glpQ, Glycerophosphodiester phosphodiesterase, periplasmic, Escherichia coli

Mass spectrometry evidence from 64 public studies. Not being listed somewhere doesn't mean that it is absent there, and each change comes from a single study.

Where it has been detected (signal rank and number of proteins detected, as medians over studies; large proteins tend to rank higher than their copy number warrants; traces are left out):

- cultured cells (Escherichia coli with Escherichia virus T7)  #210 of 2700 (1 study)
- cultured cells  #290 of 1800 (54 studies, middle half 150 to 490)
- adhered cells  #250 of 1000 (1 study)
- cultured cells (Escherichia coli with Escherichia phage hildybeyeler)  #420 of 2400 (1 study)
- biofilm  #500 of 2100 (2 studies, 330 to 670)
- cultured cells (Escherichia coli with Eggerthella lenta)  #590 of 1300 (1 study)
- SNU-C5 cells (Homo sapiens with Escherichia coli)  #1800 of 9100 (1 study)
- cultured cells (Escherichia coli with Piromyces finnis)  #940 of 1600 (1 study)

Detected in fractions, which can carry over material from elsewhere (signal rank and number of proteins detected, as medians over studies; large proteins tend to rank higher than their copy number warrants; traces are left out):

- cultured cells, cell surface  #18 of 700 (1 study)
- cultured cells, Tris-soluble fraction  #94 of 830 (1 study)
- cultured cells, 20S particles  #210 of 1100 (1 study)
- cultured cells, Tris/Triton X-100-soluble fraction  #210 of 820 (1 study)
- cultured cells, insoluble fraction  #500 of 1900 (1 study)

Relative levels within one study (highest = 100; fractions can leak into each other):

- fractions of cultured cells: Tris-soluble fraction 100, Tris/Triton X-100-soluble fraction 62

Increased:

- valine added vs no addition, editing-deficient IleRS — Escherichia coli K-12 cells — 1.6x (n=4)
- miaA deletion vs wild type — extraintestinal pathogenic Escherichia coli strain UTI89 grown in LB to mid-log phase — 1.6x (n=3)
- early stationary phase vs exponential phase — Escherichia coli K-12 DH5α cells grown in M9LB medium — 1.5x (n=3)
- hfq deletion vs wild type — Escherichia coli K-12 MG1655 cells grown in Gutnick minimal medium and nitrogen-starved for 24 h — 2.7x (n=3)
- evolved K4Me2 vs K4e parental strain, during mevalonate production — engineered formatotrophic Escherichia coli K4 strains carrying the mevalonate pathway plasmid — 4x (n=4)
- EPEC-0 infection (2 h) vs uninfected — human SNU-C5 colorectal cancer cells — 13x (n=2)
- EPEC-1 infection (2 h) vs uninfected — human SNU-C5 colorectal cancer cells — 69x (n=2)
- EPEC-2 infection (2 h) vs uninfected — human SNU-C5 colorectal cancer cells — 49x (n=2)
- EPEC-1 TirAA infection (2 h) vs uninfected — human SNU-C5 colorectal cancer cells — 69x (n=2)

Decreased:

- L31 deletion vs wild type — Escherichia coli K-12 MG1655 cells — 2.1x (n=3)
- dnaKJ deletion vs wild type — Escherichia coli MG1655 cells grown in LB — 1.8x (n=2)
- dnaKJ and lon deletion vs wild type — Escherichia coli MG1655 cells grown in LB — 2x (n=2)
- ssrA deletion vs wild type, both with pMW118 vector — Escherichia coli BW25113 cultures carrying the pMW118 vector — 1.5x (n=3)
- CP4-57 prophage deletion vs wild type, mid-log in LB — Escherichia coli MG1655 cultures — 1.6x (n=3)
- nanopillar surface NW-850-5 vs smooth titanium control surface — Escherichia coli K12 cells recovered from titanium discs after 24 h — 1.5x (n=3)
- aerobic vs anaerobic growth, wild type — Escherichia coli K-12 MG1655 cells grown in MOPS glucose minimal medium — 1.6x (n=3)
- 90 min outgrowth vs stationary phase (0 min) — Escherichia coli K-12 cells growing in LB — 4.4x (n=2)
- nitroxoline-resistant mutant M1 vs wild type — Escherichia coli ATCC 25922 grown to early stationary phase in Mueller-Hinton broth — 1.8x (n=4)
- nitroxoline-resistant mutant M10 vs wild type — Escherichia coli ATCC 25922 grown to early stationary phase in Mueller-Hinton broth — 3.9x (n=4)
- recA deletion vs wild type, both treated with ciprofloxacin — Escherichia coli ATCC 25922 cultures in LB medium — 2.1x (n=6)
- corramycin (0.125x MIC) vs DMSO — Escherichia coli ATCC 25922 cells grown in LB to early stationary phase — 1.8x (n=4)